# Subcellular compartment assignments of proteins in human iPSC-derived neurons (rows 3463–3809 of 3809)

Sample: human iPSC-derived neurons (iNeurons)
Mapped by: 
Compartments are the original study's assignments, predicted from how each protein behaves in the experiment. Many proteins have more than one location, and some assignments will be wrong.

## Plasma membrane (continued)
SLC22A23 [A1A5C7]
SLC24A2 [Q9UI40]
SLC2A1 [P11166]
SLC2A3 [P11169]
SLC30A1 [Q9Y6M5]
SLC30A10 [Q6XR72]
SLC39A10 [Q9ULF5]
SLC39A14 [Q15043]
SLC39A6 [Q13433]
SLC43A2 [Q8N370]
SLC44A1 [Q8WWI5]
SLC44A2 [Q8IWA5]
SLC4A2 [P04920]
SLC4A8 [Q2Y0W8]
SLC5A3 [P53794]
SLC5A6 [Q9Y289]
SLC6A6 [A0A087WY96]
SLC6A8 [P48029]
SLC6A9 [P48067]
SLC7A1 [P30825]
SLC7A5 [Q01650]
SLC7A6 [Q92536]
SLC8A1 [A0A994J7G2]
SLC8A2 [Q9UPR5]
SLC8A3 [P57103]
SLC9A1 [P19634]
SLC9A7 [Q96T83]
SLC9A9 [Q8IVB4]
SLC9B2 [Q86UD5]
SLIT1 [O75093]
SLIT2 [O94813]
SLITRK3 [O94933]
SLITRK4 [Q8IW52]
SMARCA4 [A0A2R8Y6N0]
SNAP47 [Q5SQN1] | UniProt's location: endomembrane system and cytoplasm
SNTB2 [Q13425]
SNX11 [Q9Y5W9]
SNX5 [Q9Y5X3]
SORCS2 [Q96PQ0]
SORCS3 [Q9UPU3]
SPINT2 [O43291]
SPPL2B [Q8TCT7]
SPRED2 [Q7Z698]
SPRED3 [Q2MJR0]
SPRY2 [O43597] | UniProt's location: cytoplasm and cytoskeleton
SPTB [P11277] | UniProt's location: cytoplasm and cytoskeleton
SPTBN1 [Q01082]
SPTBN2 [O15020] | UniProt's location: cytoplasm and cytoskeleton
SPTBN4 [Q9H254] | UniProt's location: cytoplasm and cytoskeleton
SRGAP1 [Q7Z6B7]
SSH2 [Q76I76]
ST8SIA2 [Q92186]
STK11IP [Q8N1F8] | UniProt's location: cytoplasm
STOM [P27105]
STRN3 [Q13033] | UniProt's location: cytoplasm and membrane
STUM [Q69YW2]
STX1A [Q16623]
STX1B [P61266]
STX2 [P32856]
STX4 [Q12846]
STXBP1 [A0A0D9SG72]
STXBP3 [O00186]
SUSD2 [Q9UGT4]
SVIP [Q8NHG7]
SYN3 [O14994] | UniProt's location: cytoplasmic vesicle and secretory vesicle
SYT11 [Q9BT88] | UniProt's location: cytoplasmic vesicle membrane and perikaryon
SYT3 [Q9BQG1]
SYT4 [Q9H2B2] | UniProt's location: cytoplasmic vesicle and secretory vesicle
SYT5 [O00445] | UniProt's location: cytoplasmic vesicle and secretory vesicle
SYT7 [O43581]
TAGLN2 [P37802]
TANC2 [A0A8I5KXR5]
TAOK1 [Q7L7X3] | UniProt's location: cytoplasm
TAOK2 [Q9UL54] | UniProt's location: cytoplasmic vesicle membrane and cytoplasm
TAOK3 [Q9H2K8]
TBC1D10B [Q4KMP7]
TBC1D24 [Q9ULP9]
TENM1 [Q9UKZ4]
TENM3 [Q9P273]
TENM4 [Q6N022]
THSD7A [Q9UPZ6]
THSD7B [Q9C0I4]
TMEFF2 [Q9UIK5]
TMEM121B [Q9BXQ6]
TMEM132A [Q24JP5] | UniProt's location: Golgi and endoplasmic reticulum
TMEM132E [Q6IEE7]
TMEM169 [Q96HH4]
TMEM178B [H3BS89]
TMEM200A [Q86VY9]
TMEM63C [Q9P1W3]
TMEM9B [Q9NQ34] | UniProt's location: lysosome and early endosome membrane
TNFRSF10B [O14763]
TNFRSF21 [O75509]
TPM1 [P09493] | UniProt's location: cytoplasm and cytoskeleton
TPP2 [P29144] | UniProt's location: cytoplasm and nucleus
TRAPPC6B [Q86SZ2] | UniProt's location: Golgi and endoplasmic reticulum
TRPV2 [Q9Y5S1]
TSG101 [Q99816] | UniProt's location: cytoplasm and early endosome membrane
TSPAN14 [Q8NG11]
ULBP3 [Q9BZM4]
UNC5C [O95185]
VANGL1 [Q8TAA9]
VANGL2 [A0A8Q3SIN7]
VASP [P50552]
VLDLR [P98155]
VPS37B [Q9H9H4] | UniProt's location: late endosome membrane
VPS37D [Q86XT2] | UniProt's location: late endosome membrane
VPS52 [Q8N1B4] | UniProt's location: Golgi and endosome membrane
WBP1L [Q9NX94]
WDR26 [Q9H7D7] | UniProt's location: cytoplasm and nucleus
WDR47 [O94967] | UniProt's location: cytoplasm and cytoskeleton
WDR48 [Q8TAF3] | UniProt's location: nucleus and cytoplasm
WNK2 [Q9Y3S1]
WWP1 [Q9H0M0]
WWP2 [O00308] | UniProt's location: nucleus
XKR4 [Q5GH76]
XKR7 [Q5GH72]
XPR1 [Q9UBH6]
ZDHHC18 [Q9NUE0] | UniProt's location: Golgi
ZDHHC2 [Q9UIJ5]
ZDHHC5 [Q9C0B5]

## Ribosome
ABCF2 [Q9UG63]
ADD1 [E7ENY0]
AGO1 [Q9UL18]
AGO2 [Q9UKV8]
AGO3 [Q9H9G7]
ANKRD17 [O75179]
ATXN2 [Q99700]
ATXN2L [Q8WWM7]
BTF3 [P20290]
BUB3 [O43684] | UniProt's location: nucleus and chromosome
CASC3 [O15234]
CCDC124 [Q96CT7]
CELF3 [Q5SZQ8]
CFAP20 [Q9Y6A4]
CHLSN [Q9BRJ6] | UniProt's location: secreted
CIRBP [Q14011]
CLTB [P09497]
CLVS2 [Q5SYC1]
CNOT10 [Q9H9A5]
CNOT3 [O75175]
CNOT7 [Q9UIV1]
COPG1 [Q9Y678]
CPEB2 [Q7Z5Q1]
CPEB4 [Q17RY0]
CRIPT [Q9P021]
CROCC [Q5TZA2]
CSNK1D [P48730]
CWC25 [Q9NXE8] | UniProt's location: nucleus
DCP1B [Q8IZD4]
DDX6 [P26196]
DHX29 [Q7Z478]
DHX57 [Q6P158]
DOK4 [Q8TEW6]
EDC4 [Q6P2E9]
EFCAB7 [A8K855] | UniProt's location: cell projection and cilium membrane
EGLN1 [Q9GZT9]
EHBP1 [Q8NDI1]
EIF2S1 [P05198]
EIF2S2 [P20042]
EIF2S3 [P41091]
EIF3A [Q14152]
EIF3B [P55884]
EIF3C [Q99613]
EIF3F [O00303]
EIF3H [O15372]
EIF3K [Q9UBQ5]
EIF3L [Q9Y262]
EIF3M [Q7L2H7]
EIF4A2 [Q14240]
EIF4ENIF1 [Q9NRA8]
EIF4G3 [A0A0U1RQK7]
ELAVL2 [A0A0A0MRX1]
ELOC [Q15369] | UniProt's location: nucleus
ERCC6 [Q03468] | UniProt's location: nucleus and chromosome
FAM120A [Q9NZB2]
FAM98A [Q8NCA5]
FARSA [Q9Y285]
FOCAD [Q5VW36]
FRG1 [Q14331]
FXR1 [A0A8V8TMQ1]
GTF2B [Q00403] | UniProt's location: nucleus and chromosome
HECA [Q9UBI9]
IGF2BP1 [Q9NZI8]
IGF2BP2 [Q9Y6M1]
IGF2BP3 [O00425]
IGHG1 [P01857] | UniProt's location: secreted and cell membrane
INA [Q16352]
LARP1 [Q6PKG0]
LARP4B [Q92615]
LIN28A [Q9H9Z2]
LIN28B [A0A1B0GVD3]
LSG1 [Q9H089]
LSM11 [P83369] | UniProt's location: nucleus
LSM12 [Q3MHD2]
LSM14B [Q9BX40]
LSM7 [Q9UK45] | UniProt's location: nucleus
MAGEL2 [Q9UJ55]
MAP7D1 [Q3KQU3]
METTL3 [Q86U44]
MEX3A [A1L020]
MNAT1 [P51948] | UniProt's location: nucleus
MSI1 [O43347]
MTCL2 [O94964]
MYO18A [A0A1B0GV45]
N4BP2 [Q86UW6]
N4BP3 [O15049]
NAA38 [Q9BRA0]
NCBP1 [Q09161]
NCBP2 [P52298]
NDN [Q99608] | UniProt's location: perikaryon and nucleus
NEK4 [P51957]
NMT1 [P30419]
OARD1 [Q9Y530] | UniProt's location: nucleus and nucleoplasm
OTUD4 [Q01804]
PAN2 [Q504Q3]
PDAP1 [Q13442]
PEG10 [Q86TG7]
POLR3D [P05423] | UniProt's location: nucleus
PRKRA [O75569]
PRRC2A [P48634]
PRRC2B [Q5JSZ5]
PSMC5 [P62195]
PUM1 [Q14671]
PUM2 [Q8TB72]
PURB [Q96QR8] | UniProt's location: nucleus
RABL6 [Q3YEC7]
RACK1 [P63244]
RAMAC [Q9BTL3] | UniProt's location: nucleus
RBM8A [Q9Y5S9]
RBMS1 [P29558] | UniProt's location: nucleus
RBX1 [P62877]
RC3H1 [Q5TC82]
RIOK1 [Q9BRS2]
RNMT [O43148] | UniProt's location: nucleus
RP9 [Q8TA86] | UniProt's location: nucleus
RPL10 [P27635]
RPL10A [P62906]
RPL11 [P62913]
RPL12 [P30050]
RPL13 [P26373]
RPL14 [P50914]
RPL15 [P61313]
RPL17 [P18621]
RPL18 [Q07020]
RPL18A [Q02543]
RPL19 [P84098]
RPL21 [P46778]
RPL22 [P35268]
RPL23 [P62829]
RPL23A [P62750]
RPL24 [P83731]
RPL27A [P46776]
RPL3 [P39023]
RPL30 [P62888]
RPL31 [P62899]
RPL32 [P62910]
RPL34 [P49207]
RPL35 [P42766]
RPL35A [P18077]
RPL36 [Q9Y3U8]
RPL36A [J3KQN4]
RPL37A [P61513]
RPL38 [P63173]
RPL4 [P36578]
RPL5 [P46777]
RPL6 [Q02878]
RPL7 [P18124]
RPL7A [P62424]
RPL8 [P62917]
RPL9 [P32969]
RPLP0 [P05388]
RPLP1 [P05386]
RPLP2 [P05387]
RPS10 [P46783]
RPS11 [P62280]
RPS12 [P25398]
RPS13 [P62277]
RPS14 [P62263]
RPS15A [P62244]
RPS16 [P62249]
RPS18 [P62269]
RPS19 [P39019]
RPS2 [P15880]
RPS20 [P60866]
RPS21 [P63220]
RPS23 [P62266]
RPS25 [P62851]
RPS26 [P62854]
RPS27 [P42677]
RPS27A [P62979]
RPS27L [Q71UM5]
RPS28 [P62857]
RPS3 [P23396]
RPS3A [P61247]
RPS4X [P62701]
RPS4Y1 [P22090]
RPS6 [P62753]
RPS7 [P62081]
RPS8 [P62241]
RPS9 [P46781]
RPSA [A0A8V8TLA4]
SAMD4B [Q5PRF9]
SAR1B [Q9Y6B6]
SCAPER [Q9BY12] | UniProt's location: endoplasmic reticulum and nucleus
SCRT2 [Q9NQ03] | UniProt's location: nucleus
SCYL1 [Q96KG9]
SDHAF1 [A6NFY7] | UniProt's location: mitochondrion
SELENOH [Q8IZQ5]
SERBP1 [Q8NC51]
SKIC2 [Q15477]
SKIC8 [Q9GZS3]
SMAD1 [Q15797]
SPATS2 [Q86XZ4]
SPATS2L [Q9NUQ6]
SPRYD3 [Q8NCJ5]
SRPK2 [A0A994J591]
SRSF8 [Q9BRL6] | UniProt's location: nucleus
STAU1 [O95793]
STAU2 [Q9NUL3]
STOX2 [Q9P2F5]
TARBP2 [Q15633]
TCAF1 [Q9Y4C2] | UniProt's location: cell membrane
TDRD3 [Q9H7E2]
TENT4B [Q8NDF8]
TRIM71 [Q2Q1W2]
TRUB1 [Q8WWH5]
TSR1 [Q2NL82] | UniProt's location: nucleus and nucleolus
TXLNA [P40222]
TXLNG [Q9NUQ3]
UBAP2 [Q5T6F2]
UNK [Q9C0B0]
UNKL [A0A0A0MRZ1]
UPF1 [Q92900]
VIM [P08670]
WDR11 [Q9BZH6]
WDR6 [Q9NNW5]
WRNIP1 [Q96S55]
YBX1 [P67809]
YTHDF1 [Q9BYJ9]
YTHDF2 [Q9Y5A9]
YTHDF3 [Q7Z739]
ZC3H7A [Q8IWR0] | UniProt's location: nucleus
ZC3H7B [Q9UGR2] | UniProt's location: nucleus
ZCCHC3 [Q9NUD5]
ZNF207 [O43670]
ZNF579 [Q8NAF0] | UniProt's location: nucleus